hnrnpa1 (Helix-destabilizing protein), Xenopus tropicalis

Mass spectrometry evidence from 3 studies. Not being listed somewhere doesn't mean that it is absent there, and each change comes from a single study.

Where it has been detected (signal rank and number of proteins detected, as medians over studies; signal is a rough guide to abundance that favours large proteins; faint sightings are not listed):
embryo — rank 760 of 1900 (1 study)
toe tip — rank 860 of 2300 (1 study)
toe tip with claw — rank 1000 of 2100 (1 study)
back skin — rank 1400 of 2100 (1 study)

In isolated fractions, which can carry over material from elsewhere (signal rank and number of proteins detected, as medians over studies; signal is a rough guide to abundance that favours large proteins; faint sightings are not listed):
skin, stratum corneum — rank 360 of 1200 (1 study)